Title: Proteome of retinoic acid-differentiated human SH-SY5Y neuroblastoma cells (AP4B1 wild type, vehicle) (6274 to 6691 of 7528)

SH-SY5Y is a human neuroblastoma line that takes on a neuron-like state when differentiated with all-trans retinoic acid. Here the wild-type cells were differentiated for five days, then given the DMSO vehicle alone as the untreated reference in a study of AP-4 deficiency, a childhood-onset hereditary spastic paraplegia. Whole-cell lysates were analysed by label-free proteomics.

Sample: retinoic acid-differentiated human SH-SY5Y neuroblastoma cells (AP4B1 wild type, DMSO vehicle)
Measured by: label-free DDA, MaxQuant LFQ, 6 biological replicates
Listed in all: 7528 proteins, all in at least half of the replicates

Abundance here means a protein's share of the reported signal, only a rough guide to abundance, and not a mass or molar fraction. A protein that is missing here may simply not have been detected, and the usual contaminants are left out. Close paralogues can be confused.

PWWP3A  6.8 ppm
PTP4A1  6.8 ppm, detected in 3 of 6
SULF2  6.8 ppm, detected in 5 of 6
TSEN54  6.8 ppm
PDCD2  6.8 ppm
NAA38  6.8 ppm
HERC1  6.8 ppm
CLSTN2  6.8 ppm
RPP14  6.8 ppm
MRM1  6.8 ppm
PLEKHF2  6.8 ppm
XIAP  6.8 ppm
RAB12  6.8 ppm
IGF2  6.8 ppm
CENPU  6.8 ppm
ELN  6.8 ppm
CABLES2  6.8 ppm, detected in 5 of 6
MAP3K4  6.8 ppm
ARID3B  6.8 ppm
TIPIN  6.8 ppm, detected in 5 of 6
CPS1  6.8 ppm
PNKD  6.8 ppm
ALAD  6.8 ppm
TSPAN13  6.8 ppm
SEC14L1  6.7 ppm
DHRS11  6.7 ppm
NCOA1  6.7 ppm
ESS2  6.7 ppm
ATP6V1G2  6.7 ppm
GNA12  6.7 ppm
AP4S1  6.7 ppm, detected in 5 of 6
MED9  6.7 ppm
ROGDI  6.7 ppm
ZNF451  6.7 ppm
BCL7B  6.7 ppm
SCAI  6.7 ppm, detected in 5 of 6
MRTFA  6.7 ppm
NEK1  6.7 ppm
HSCB  6.7 ppm
NADK  6.7 ppm
IFT172  6.7 ppm
ACOT8  6.7 ppm, detected in 5 of 6
ADGRB3  6.7 ppm, detected in 5 of 6
ALG13  6.7 ppm
TSEN2  6.7 ppm, detected in 5 of 6
ATG13  6.7 ppm
TEX2  6.6 ppm
RCHY1  6.6 ppm
TRIM13  6.6 ppm
CST3  6.6 ppm
HOMER1  6.6 ppm
PHF10  6.6 ppm
PLEKHG2  6.6 ppm, detected in 5 of 6
PCTP  6.6 ppm
CCNT2  6.6 ppm
RC3H2  6.6 ppm
CCDC186  6.6 ppm, detected in 5 of 6
PHYH  6.6 ppm
BRSK2  6.6 ppm
TRO  6.6 ppm
PNMA8C  6.6 ppm
PMS2CL  6.6 ppm
TLK1  6.6 ppm, detected in 5 of 6
DIAPH3  6.6 ppm, detected in 5 of 6
PCNT  6.6 ppm, detected in 4 of 6
LGALS8  6.6 ppm
UQCC6  6.6 ppm
FAM124A  6.6 ppm
CLDND1  6.6 ppm
SELENOT  6.6 ppm
PSD3  6.6 ppm
PGAP4  6.6 ppm
MRNIP  6.6 ppm
KAT2A  6.6 ppm
NSD1  6.6 ppm
NCEH1  6.6 ppm
FZD2/FZD7  6.5 ppm
RAB15  6.5 ppm, detected in 5 of 6
GPR180  6.5 ppm
FCHO2  6.5 ppm
SLC5A6  6.5 ppm
UTP23  6.5 ppm
HS6ST2  6.5 ppm
MTHFD2L  6.5 ppm, detected in 4 of 6
USP1  6.5 ppm, detected in 5 of 6
CCDC85C  6.5 ppm
BIRC2  6.5 ppm
ZFAND2B  6.5 ppm
SRA1  6.5 ppm
SUPT3H  6.5 ppm, detected in 4 of 6
INPP5B  6.5 ppm
TSPAN9  6.5 ppm
ARHGAP19  6.5 ppm, detected in 5 of 6
RUNDC1  6.5 ppm
JAKMIP1  6.5 ppm
CELF6  6.5 ppm
ZNF574  6.5 ppm
SYN2  6.5 ppm
CDIP1  6.5 ppm
MTHFSD  6.5 ppm
MED10  6.4 ppm
PIK3CA  6.4 ppm
TBC1D20  6.4 ppm
DPF3  6.4 ppm
AGGF1  6.4 ppm
MED4  6.4 ppm
TADA2A  6.4 ppm, detected in 5 of 6
ELP5  6.4 ppm
SLC29A1  6.4 ppm, detected in 4 of 6
TXNDC16  6.4 ppm, detected in 4 of 6
ADAMTS1  6.4 ppm, detected in 5 of 6
TUBGCP6  6.4 ppm
PCGF3  6.4 ppm
OBSL1  6.4 ppm
TUBGCP5  6.4 ppm
SEPTIN10  6.4 ppm
UBR2  6.4 ppm
KCNT2  6.4 ppm, detected in 4 of 6
CLUAP1  6.4 ppm, detected in 5 of 6
HACE1  6.4 ppm
IFT20  6.4 ppm
SNX19  6.4 ppm
LEPROTL1  6.4 ppm, detected in 5 of 6
PRDM2  6.4 ppm
SCYL3  6.4 ppm, detected in 5 of 6
IFT52  6.4 ppm
TJP2  6.4 ppm
ZCRB1  6.4 ppm
GALNT16  6.4 ppm
KCTD2  6.4 ppm
GRK3  6.4 ppm
GNPTG  6.4 ppm, detected in 5 of 6
TIGD1  6.4 ppm
MAPK9  6.4 ppm
RAB3IP  6.4 ppm
FGD1  6.4 ppm
MICALL1  6.3 ppm
AUH  6.3 ppm
ARL15  6.3 ppm
CUTC  6.3 ppm, detected in 5 of 6
IP6K1  6.3 ppm
TMEM68  6.3 ppm
TREX1  6.3 ppm
JADE3  6.3 ppm, detected in 5 of 6
ASIC1  6.3 ppm, detected in 5 of 6
ARV1  6.3 ppm
PIP5K1C  6.3 ppm
DHX33  6.3 ppm
SLC37A4  6.3 ppm
RAB27A  6.3 ppm
DTL  6.3 ppm, detected in 5 of 6
RAB11FIP2  6.3 ppm
ST8SIA3  6.3 ppm
DNAJC12  6.3 ppm
DGCR2  6.3 ppm, detected in 5 of 6
CEP68  6.3 ppm
LONP2  6.3 ppm
LRRC41  6.3 ppm
KMT5C  6.2 ppm, detected in 5 of 6
BEND3  6.2 ppm
SH3KBP1  6.2 ppm
MPV17  6.2 ppm
BLOC1S4  6.2 ppm
ARHGAP28  6.2 ppm
SMPD3  6.2 ppm, detected in 4 of 6
DISP2  6.2 ppm, detected in 5 of 6
NAT1  6.2 ppm, detected in 5 of 6
TAF1C  6.2 ppm
GET1  6.2 ppm
SDK1  6.2 ppm
DGKZ  6.2 ppm
OSCP1  6.2 ppm
SFXN5  6.2 ppm, detected in 5 of 6
FBXL17  6.2 ppm
TNRC6C  6.1 ppm
ZBED5  6.1 ppm
NAT9  6.1 ppm
TVP23C/TVP23B  6.1 ppm
EIF2D  6.1 ppm
BCLAF3  6.1 ppm
AURKA  6.1 ppm, detected in 4 of 6
SMTN  6.1 ppm, detected in 5 of 6
RLF  6.1 ppm
FTL  6.1 ppm, detected in 5 of 6
CDYL  6.1 ppm, detected in 4 of 6
METTL17  6.1 ppm
INO80E  6.1 ppm, detected in 5 of 6
LRRC8D  6.1 ppm
RNF167  6.1 ppm
FBH1  6.1 ppm, detected in 5 of 6
DPH1  6.1 ppm, detected in 5 of 6
ZNF445  6.1 ppm
BMP2K  6.1 ppm
CUX2  6.1 ppm
FBXL16  6.1 ppm
ZFP62  6.1 ppm
REEP6  6.1 ppm, detected in 4 of 6
CNNM3  6.1 ppm
TYW3  6.1 ppm
UBIAD1  6.1 ppm, detected in 5 of 6
SARDH  6.1 ppm
MYRIP  6.1 ppm, detected in 5 of 6
MAST1  6 ppm
SFXN4  6 ppm
DTWD1  6 ppm, detected in 5 of 6
EPC2  6 ppm
RNF220  6 ppm
RFLNB  6 ppm
ENTPD4  6 ppm
MSRA  6 ppm
RGS10  6 ppm
SSH2  6 ppm
SSNA1  6 ppm
WBP4  6 ppm, detected in 4 of 6
SERGEF  6 ppm, detected in 4 of 6
GMEB1  6 ppm
CCDC102A  5.9 ppm, detected in 3 of 6
MAPDA  5.9 ppm
WDR24  5.9 ppm
TOR2A  5.9 ppm, detected in 5 of 6
DYNC2LI1  5.9 ppm
SHCBP1  5.9 ppm, detected in 4 of 6
TMEM132A  5.9 ppm
SCARF2  5.9 ppm
SAC3D1  5.9 ppm, detected in 5 of 6
AP4B1  5.9 ppm
TTK  5.9 ppm
TDRD7  5.9 ppm
GIGYF1  5.9 ppm
IGSF1  5.9 ppm
FEZ2  5.9 ppm
DCUN1D3  5.9 ppm
NAB1  5.9 ppm, detected in 5 of 6
WDR20  5.9 ppm
FAM163A  5.9 ppm, detected in 5 of 6
CCNYL1  5.9 ppm, detected in 5 of 6
KANSL1  5.9 ppm
TMEM147  5.9 ppm
TFPT  5.9 ppm, detected in 5 of 6
EPHB3  5.9 ppm, detected in 5 of 6
ZNF592  5.9 ppm
PSTPIP2  5.9 ppm, detected in 5 of 6
THAP12  5.9 ppm
DAAM1  5.9 ppm
GJC1  5.8 ppm, detected in 4 of 6
TM7SF3  5.8 ppm, detected in 5 of 6
NT5C3B  5.8 ppm
GGACT  5.8 ppm, detected in 4 of 6
ITPKC  5.8 ppm
ANKRD27  5.8 ppm, detected in 5 of 6
PAN2  5.8 ppm
BAZ2B  5.8 ppm
MACROD2  5.8 ppm, detected in 4 of 6
MTERF4  5.8 ppm
CYP7B1  5.8 ppm
RFXANK  5.8 ppm
SMG5  5.8 ppm
SULT4A1  5.8 ppm
INO80  5.8 ppm
PLCL2  5.8 ppm
SEC22A  5.8 ppm
DGCR8  5.8 ppm
AP1G2  5.8 ppm, detected in 5 of 6
NME6  5.8 ppm
TOX  5.8 ppm, detected in 5 of 6
BMP1  5.8 ppm, detected in 5 of 6
ZFAND5  5.8 ppm
SS18L2  5.8 ppm
VAT1L  5.8 ppm
USP20  5.8 ppm
FANCB  5.8 ppm, detected in 5 of 6
BSCL2  5.8 ppm, detected in 5 of 6
UXT  5.8 ppm
STBD1  5.8 ppm
AKAP5  5.8 ppm
RWDD2B  5.8 ppm
DPH6  5.7 ppm
RGS7  5.7 ppm
FPGS  5.7 ppm
GPCPD1  5.7 ppm
TYW5  5.7 ppm
NRBF2  5.7 ppm
FRMD4A  5.7 ppm
DCAF6  5.7 ppm
SSH1  5.7 ppm
RARB  5.7 ppm
REC8  5.7 ppm
RIOX2  5.7 ppm
ABCB10  5.7 ppm
KDM3A  5.7 ppm
ATR  5.7 ppm
SLC19A1  5.7 ppm
SLC35F2  5.7 ppm
ZNF397  5.7 ppm, detected in 4 of 6
DNTTIP1  5.7 ppm
STXBP5  5.7 ppm
RNPC3  5.6 ppm
MAP4K2  5.6 ppm
REL  5.6 ppm
MTERF3  5.6 ppm
TMEM63C  5.6 ppm, detected in 5 of 6
CNEP1R1  5.6 ppm
ANGPTL2  5.6 ppm
ZNF595  5.6 ppm
FBXO38  5.6 ppm
NLGN3  5.6 ppm, detected in 5 of 6
STAMBPL1  5.6 ppm
SKA3  5.6 ppm
USP28  5.6 ppm
WASF3  5.6 ppm, detected in 5 of 6
CDKN1B  5.6 ppm, detected in 5 of 6
PTDSS1  5.6 ppm
C1orf21  5.6 ppm
EPG5  5.6 ppm, detected in 5 of 6
RAD51AP1  5.6 ppm, detected in 5 of 6
MTMR3  5.6 ppm
COX18  5.6 ppm, detected in 5 of 6
ZNRF1  5.5 ppm
CAND2  5.5 ppm
VARS2  5.5 ppm
SNCB  5.5 ppm, detected in 4 of 6
PTPRN2  5.5 ppm
C1orf226  5.5 ppm, detected in 5 of 6
DENND2B  5.5 ppm
RIMS1  5.5 ppm
TMEM102  5.5 ppm
CCDC106  5.5 ppm
TFDP1  5.5 ppm
CMPK2  5.5 ppm, detected in 4 of 6
APLP1  5.5 ppm
CLK3  5.5 ppm
LYSMD2  5.5 ppm
PEX16  5.5 ppm, detected in 4 of 6
SKA2  5.5 ppm, detected in 5 of 6
PCGF1  5.5 ppm, detected in 4 of 6
MED19  5.5 ppm, detected in 4 of 6
DTNBP1  5.4 ppm
SMURF2  5.4 ppm
DACT3  5.4 ppm
GNG7  5.4 ppm, detected in 4 of 6
TEFM  5.4 ppm, detected in 5 of 6
BCL10  5.4 ppm
NAF1  5.4 ppm
NOPCHAP1  5.4 ppm
RPAP2  5.4 ppm
EEIG2  5.4 ppm, detected in 4 of 6
EME1  5.4 ppm
NRF1  5.4 ppm
CLIP3  5.4 ppm
GAN  5.4 ppm
MELK  5.4 ppm
RFK  5.4 ppm
PHF20  5.4 ppm, detected in 4 of 6
RABEPK  5.4 ppm
ZNF652/ZBTB47  5.4 ppm
FPGT  5.4 ppm, detected in 5 of 6
SKP2  5.4 ppm
C1orf43  5.4 ppm, detected in 5 of 6
TMEM98  5.3 ppm
FIRRM  5.3 ppm
DPF1  5.3 ppm
SPAG1  5.3 ppm
PELI1/PELI3  5.3 ppm, detected in 5 of 6
TTC33  5.3 ppm
UBXN2B  5.3 ppm, detected in 5 of 6
SVIP  5.3 ppm, detected in 5 of 6
CERS4  5.3 ppm
TK2  5.3 ppm
ADAMTS2  5.3 ppm
ADAM15  5.3 ppm, detected in 5 of 6
AIRIM  5.3 ppm
CDK5RAP1  5.3 ppm, detected in 4 of 6
TRAF4  5.3 ppm
UEVLD  5.3 ppm
CYLD  5.3 ppm
DGAT1  5.3 ppm
BOLA1  5.3 ppm, detected in 5 of 6
ZNF219  5.3 ppm
SIL1  5.3 ppm, detected in 5 of 6
OTUD4  5.3 ppm
E2F3  5.2 ppm, detected in 4 of 6
LMTK2  5.2 ppm
ARLN  5.2 ppm, detected in 5 of 6
MTRF1  5.2 ppm, detected in 4 of 6
SAMD14  5.2 ppm
TTC9B  5.2 ppm
TWSG1  5.2 ppm
FLCN  5.2 ppm
TSC22D2  5.2 ppm
ABTB2  5.2 ppm
POMP  5.2 ppm
HYAL2  5.2 ppm, detected in 3 of 6
CAMK1D  5.2 ppm
ZDHHC4  5.2 ppm, detected in 5 of 6
SNX25  5.2 ppm
HYI  5.2 ppm
PKMYT1  5.2 ppm
CNOT6  5.2 ppm
ECD  5.2 ppm
BTN2A1  5.2 ppm
COL4A2  5.2 ppm
YIPF2  5.2 ppm, detected in 3 of 6
SLC38A1  5.2 ppm, detected in 4 of 6
GPATCH1  5.2 ppm, detected in 5 of 6
EVI5L  5.1 ppm
ABCD4  5.1 ppm
RAP2B  5.1 ppm
OGDHL  5.1 ppm
RIPK2  5.1 ppm, detected in 5 of 6
MANSC1  5.1 ppm
JAG1  5.1 ppm
SLC25A17  5.1 ppm
NARF  5.1 ppm
SREBF2  5.1 ppm
WDR83OS  5.1 ppm, detected in 5 of 6
ICE2  5.1 ppm
CACHD1  5.1 ppm, detected in 4 of 6
PAFAH2  5.1 ppm